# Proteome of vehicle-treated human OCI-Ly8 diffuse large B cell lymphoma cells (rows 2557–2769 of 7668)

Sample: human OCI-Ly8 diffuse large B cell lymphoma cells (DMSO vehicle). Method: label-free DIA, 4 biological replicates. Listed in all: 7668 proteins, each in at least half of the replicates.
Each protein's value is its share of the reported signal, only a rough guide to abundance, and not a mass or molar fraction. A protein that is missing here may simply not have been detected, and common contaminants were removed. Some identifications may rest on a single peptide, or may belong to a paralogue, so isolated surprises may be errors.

| Symbol | Protein | Share (ppm) |
| --- | --- | --- |
| GALNT2 | Polypeptide N-acetylgalactosaminyltransferase 2 | 37 |
| ACTR8 | Actin-related protein 8 | 37 |
| TUT7 | Terminal uridylyltransferase 7 | 37 |
| CD59 | CD59 glycoprotein | 37 |
| MACF1 | Microtubule-actin cross-linking factor 1, isoforms 1/2/3/4/5 | 37 |
| GPX7 | Glutathione peroxidase 7 | 37 |
| MRPL46 | Large ribosomal subunit protein mL46 | 37 |
| ZW10 | Centromere/kinetochore protein zw10 homolog | 37 |
| HLA-DRB1 | HLA class II histocompatibility antigen, DRB1 beta chain | 37 |
| PPP1R2 | Protein phosphatase inhibitor 2 | 36 |
| LAMTOR3 | Ragulator complex protein LAMTOR3 | 36 |
| MYD88 | Myeloid differentiation primary response protein MyD88 | 36 |
| PPP1R8 | Nuclear inhibitor of protein phosphatase 1 | 36 |
| MPZL1 | Myelin protein zero-like protein 1 | 36 |
| CUL3 | Cullin-3 | 36 |
| IQGAP2 | Ras GTPase-activating-like protein IQGAP2 | 36 |
| LAMTOR1 | Ragulator complex protein LAMTOR1 | 36 |
| EIF2B3 | Translation initiation factor eIF2B subunit gamma | 36 |
| STAP1 | Signal-transducing adaptor protein 1 | 36 |
| TPX2 | Targeting protein for Xklp2 | 36 |
| EPB41L1 | Band 4.1-like protein 1 | 36 |
| TP53RK | EKC/KEOPS complex subunit TP53RK | 36 |
| AK3 | GTP:AMP phosphotransferase AK3, mitochondrial | 36 |
| MRPL41 | Large ribosomal subunit protein mL41 | 36 |
| MRPL57 | Large ribosomal subunit protein mL63 | 36 |
| PYCARD | Apoptosis-associated speck-like protein containing a CARD | 36 |
| DVL2/DVL3 | Segment polarity protein dishevelled homolog DVL-2 | 36 |
| RASGRP2 | RAS guanyl-releasing protein 2 | 36 |
| ADAM10 | Disintegrin and metalloproteinase domain-containing protein 10 | 36 |
| MTX1 | Metaxin-1 | 36 |
| PAWR | PRKC apoptosis WT1 regulator protein | 36 |
| TBCE | Tubulin-specific chaperone E | 36 |
| CCDC51 | Mitochondrial potassium channel | 36 |
| CDCA8 | Borealin | 36 |
| PLP2 | Proteolipid protein 2 | 36 |
| PDXP | Chronophin | 36 |
| HMGN4 | High mobility group nucleosome-binding domain-containing protein 4 | 36 |
| UBAP2 | Ubiquitin-associated protein 2 | 36 |
| COQ9 | Ubiquinone biosynthesis protein COQ9, mitochondrial | 36 |
| MAP2K3/MAP2K6 | Dual specificity mitogen-activated protein kinase kinase 3 | 36 |
| PWP2 | Periodic tryptophan protein 2 homolog | 36 |
| GEMIN4 | Gem-associated protein 4 | 36 |
| RNF114 | E3 ubiquitin-protein ligase RNF114 | 36 |
| BCL7B/BCL7A | B-cell CLL/lymphoma 7 protein family member B | 36 |
| XRCC4 | DNA repair protein XRCC4 | 36 |
| TGFBR1 | TGF-beta receptor type-1 | 36 |
| DIS3L | DIS3-like exonuclease 1 | 36 |
| CUX1 | Homeobox protein cut-like 1 | 36 |
| MFN2 | Mitofusin-2 | 36 |
| CLPTM1 | Putative lipid scramblase CLPTM1 | 36 |
| WDR33 | pre-mRNA 3' end processing protein WDR33 | 36 |
| RRP7A | Ribosomal RNA-processing protein 7 homolog A | 36 |
| DCAF7 | DDB1- and CUL4-associated factor 7 | 35 |
| MMS19 | MMS19 nucleotide excision repair protein homolog | 35 |
| NUB1 | NEDD8 ultimate buster 1 | 35 |
| CWC27 | Spliceosome-associated protein CWC27 homolog | 35 |
| QTRT2 | Queuine tRNA-ribosyltransferase accessory subunit 2 | 35 |
| HBS1L | HBS1-like protein | 35 |
| ORC5 | Origin recognition complex subunit 5 | 35 |
| TRIP6 | Thyroid receptor-interacting protein 6 | 35 |
| PPIP5K2 | Inositol hexakisphosphate and diphosphoinositol-pentakisphosphate kinase 2 | 35 |
| SLC25A15 | Mitochondrial ornithine transporter 1 | 35 |
| AGO2/AGO1 | Protein argonaute-2 | 35 |
| ARHGAP17/ARHGAP44 | Rho GTPase-activating protein 17 | 35 |
| COPE | Coatomer subunit epsilon | 35 |
| PRPSAP1 | Phosphoribosyl pyrophosphate synthase-associated protein 1 | 35 |
| EXOSC6 | Exosome complex component MTR3 | 35 |
| TBK1 | Serine/threonine-protein kinase TBK1 | 35 |
| TMEM230 | Transmembrane protein 230 | 35 |
| STX4 | Syntaxin-4 | 35 |
| WDR81 | WD repeat-containing protein 81 | 35 |
| UTP15 | U3 small nucleolar RNA-associated protein 15 homolog | 35 |
| PFN3 | Profilin-3 | 35 |
| ARMC10 | Armadillo repeat-containing protein 10 | 35 |
| SYNE2 | Nesprin-2 | 35 |
| RBBP6 | E3 ubiquitin-protein ligase RBBP6 | 35 |
| TJP2 | Tight junction protein 2 | 35 |
| LSM12 | Protein LSM12 | 35 |
| CCDC25 | Coiled-coil domain-containing protein 25 | 35 |
| NDUFAF4 | NADH dehydrogenase [ubiquinone] 1 alpha subcomplex assembly factor 4 | 35 |
| CYBA | Cytochrome b-245 light chain | 35 |
| WDR46 | WD repeat-containing protein 46 | 35 |
| VPS18 | Vacuolar protein sorting-associated protein 18 homolog | 35 |
| CARM1 | Histone-arginine methyltransferase CARM1 | 35 |
| GABPA | GA-binding protein alpha chain | 35 |
| SLC19A1 | Reduced folate transporter | 35 |
| SCFD1 | Sec1 family domain-containing protein 1 | 35 |
| FBXW11/BTRC | F-box/WD repeat-containing protein 11 | 35 |
| RAB5A | Ras-related protein Rab-5A | 35 |
| CLTB | Clathrin light chain B | 35 |
| SEC11A | Signal peptidase complex catalytic subunit SEC11A | 35 |
| PGM3 | Phosphoacetylglucosamine mutase | 35 |
| LTN1 | E3 ubiquitin-protein ligase listerin | 35 |
| POLR1D | DNA-directed RNA polymerases I and III subunit RPAC2 | 35 |
| RAB11B | Ras-related protein Rab-11B | 35 |
| NOL9 | Polynucleotide 5'-hydroxyl-kinase NOL9 | 35 |
| NTMT1 | N-terminal Xaa-Pro-Lys N-methyltransferase 1 | 35 |
| RER1 | Protein RER1 | 34 |
| XRCC1 | DNA repair protein XRCC1 | 34 |
| SETD3 | Actin-histidine N-methyltransferase | 34 |
| RCN1 | Reticulocalbin-1 | 34 |
| NUP88 | Nuclear pore complex protein Nup88 | 34 |
| VPS45 | Vacuolar protein sorting-associated protein 45 | 34 |
| NSUN4 | 5-cytosine rRNA methyltransferase NSUN4 | 34 |
| SPC24 | Kinetochore protein Spc24 | 34 |
| LARS2 | Leucine--tRNA ligase, mitochondrial | 34 |
| ALG8 | Dolichyl pyrophosphate Glc1Man9GlcNAc2 alpha-1,3-glucosyltransferase | 34 |
| BROX | BRO1 domain-containing protein BROX | 34 |
| MGST2 | Microsomal glutathione S-transferase 2 | 34 |
| DGCR8 | Microprocessor complex subunit DGCR8 | 34 |
| NCEH1 | Neutral cholesterol ester hydrolase 1 | 34 |
| LSG1 | Large subunit GTPase 1 homolog | 34 |
| RBIS | Ribosomal biogenesis factor | 34 |
| STAM/STAM2 | Signal transducing adapter molecule 1 | 34 |
| ANKMY2 | Ankyrin repeat and MYND domain-containing protein 2 | 34 |
| GCA | Grancalcin | 34 |
| NDC80 | Kinetochore protein NDC80 homolog | 34 |
| NDUFB6 | NADH dehydrogenase [ubiquinone] 1 beta subcomplex subunit 6 | 34 |
| PBXIP1 | Pre-B-cell leukemia transcription factor-interacting protein 1 | 34 |
| RWDD1 | RWD domain-containing protein 1 | 34 |
| LARP4B | La-related protein 4B | 34 |
| NLN | Neurolysin, mitochondrial | 34 |
| USP48 | Ubiquitin carboxyl-terminal hydrolase 48 | 34 |
| PEX11B | Peroxisomal membrane protein 11B | 34 |
| HMBS | Porphobilinogen deaminase | 34 |
| SAP30BP | SAP30-binding protein | 34 |
| CUTC | Copper homeostasis protein cutC homolog | 34 |
| CDK2 | Cyclin-dependent kinase 2 | 34 |
| CISD2 | CDGSH iron-sulfur domain-containing protein 2 | 34 |
| UBE3A | Ubiquitin-protein ligase E3A | 34 |
| PRCC | Proline-rich protein PRCC | 34 |
| PTTG1IP | Pituitary tumor-transforming gene 1 protein-interacting protein | 34 |
| SHMT1 | Serine hydroxymethyltransferase, cytosolic | 34 |
| OSBPL10 | Oxysterol-binding protein-related protein 10 | 34 |
| OGFR | Opioid growth factor receptor | 34 |
| TAP2 | Antigen peptide transporter 2 | 34 |
| MOB2 | MOB kinase activator 2 | 34 |
| GHITM | Growth hormone-inducible transmembrane protein | 34 |
| PPT1 | Palmitoyl-protein thioesterase 1 | 34 |
| L2HGDH | L-2-hydroxyglutarate dehydrogenase, mitochondrial | 34 |
| MRPS17 | Small ribosomal subunit protein uS17m | 34 |
| PSME4 | Proteasome activator complex subunit 4 | 34 |
| SQLE | Squalene monooxygenase | 34 |
| LUC7L | Putative RNA-binding protein Luc7-like 1 | 34 |
| UNC93B1 | Protein unc-93 homolog B1 | 34 |
| CLASP2 | CLIP-associating protein 2 | 33 |
| RBM41 | RNA-binding protein 41 | 33 |
| MECR | Enoyl-[acyl-carrier-protein] reductase, mitochondrial | 33 |
| GGPS1 | Geranylgeranyl pyrophosphate synthase | 33 |
| DERL1 | Derlin-1 | 33 |
| USP24 | Ubiquitin carboxyl-terminal hydrolase 24 | 33 |
| TRABD | TraB domain-containing protein | 33 |
| ABCD3 | ATP-binding cassette sub-family D member 3 | 33 |
| KPNA6/KPNA1/KPNA5 | Importin subunit alpha-7 | 33 |
| PRPF38A | Pre-mRNA-splicing factor 38A | 33 |
| RAPGEF1 | Rap guanine nucleotide exchange factor 1 | 33 |
| DLGAP5 | Disks large-associated protein 5 | 33 |
| RING1 | E3 ubiquitin-protein ligase RING1 | 33 |
| AK6 | Adenylate kinase isoenzyme 6 | 33 |
| TPMT | Thiopurine S-methyltransferase | 33 |
| PGLS | 6-phosphogluconolactonase | 33 |
| SEH1L | Nucleoporin SEH1 | 33 |
| SPC25 | Kinetochore protein Spc25 | 33 |
| PHKB | Phosphorylase b kinase regulatory subunit beta | 33 |
| MTRR | Methionine synthase reductase | 33 |
| TIMM21 | Mitochondrial import inner membrane translocase subunit Tim21 | 33 |
| DBR1 | Lariat debranching enzyme | 33 |
| ZC3HAV1L | Zinc finger CCCH-type antiviral protein 1-like | 33 |
| POM121/POM121C | Nuclear envelope pore membrane protein POM 121 | 33 |
| EED | Polycomb protein EED | 33 |
| BCAP29 | B-cell receptor-associated protein 29 | 33 |
| IRAG2 | Inositol 1,4,5-triphosphate receptor associated 2 | 33 |
| SEC24D | Protein transport protein Sec24D | 33 |
| INCENP | Inner centromere protein | 33 |
| PAK1IP1 | p21-activated protein kinase-interacting protein 1 | 33 |
| POLR1G | DNA-directed RNA polymerase I subunit RPA34 | 33 |
| TINF2 | TERF1-interacting nuclear factor 2 | 33 |
| CEP152 | Centrosomal protein of 152 kDa | 33 |
| AGL | Glycogen debranching enzyme | 33 |
| CTDP1 | RNA polymerase II subunit A C-terminal domain phosphatase | 33 |
| PIK3C3 | Phosphatidylinositol 3-kinase catalytic subunit type 3 | 33 |
| USP9X/USP9Y | Ubiquitin carboxyl-terminal hydrolase 9X | 33 |
| GNL2 | Nucleolar GTP-binding protein 2 | 33 |
| RIOK1 | Serine/threonine-protein kinase RIO1 | 33 |
| ACAD8 | Isobutyryl-CoA dehydrogenase, mitochondrial | 33 |
| ARMC1 | Armadillo repeat-containing protein 1 | 33 |
| NQO1 | NAD(P)H dehydrogenase [quinone] 1 | 33 |
| ZNF787 | Zinc finger protein 787 | 33 |
| GRIPAP1 | GRIP1-associated protein 1 | 33 |
| MAP1S | Microtubule-associated protein 1S | 33 |
| CHAF1B | Chromatin assembly factor 1 subunit B | 32 |
| SMCHD1 | Structural maintenance of chromosomes flexible hinge domain-containing protein 1 | 32 |
| ANAPC1 | Anaphase-promoting complex subunit 1 | 32 |
| TAMM41 | Phosphatidate cytidylyltransferase, mitochondrial | 32 |
| SMC5 | Structural maintenance of chromosomes protein 5 | 32 |
| DPP9 | Dipeptidyl peptidase 9 | 32 |
| NFS1 | Cysteine desulfurase | 32 |
| NRBP1 | Nuclear receptor-binding protein | 32 |
| UPF2 | Regulator of nonsense transcripts 2 | 32 |
| SCAMP1 | Secretory carrier-associated membrane protein 1 | 32 |
| UBE2G2 | Ubiquitin-conjugating enzyme E2 G2 | 32 |
| DDRGK1 | DDRGK domain-containing protein 1 | 32 |
| POLR2L | DNA-directed RNA polymerases I, II, and III subunit RPABC5 | 32 |
| AGK | Acylglycerol kinase, mitochondrial | 32 |
| UBE2D4/UBE2D1 | Ubiquitin-conjugating enzyme E2 D4 | 32 |
| DHODH | Dihydroorotate dehydrogenase (quinone), mitochondrial | 32 |
| DHX29 | ATP-dependent RNA helicase DHX29 | 32 |
| COG4 | Conserved oligomeric Golgi complex subunit 4 | 32 |
| PUS1 | Pseudouridylate synthase 1 homolog | 32 |
| PSMD5 | 26S proteasome non-ATPase regulatory subunit 5 | 32 |
| MRPL53 | Large ribosomal subunit protein mL53 | 32 |
| CDCA7 | Cell division cycle-associated protein 7 | 32 |
| ATXN2 | Ataxin-2 | 32 |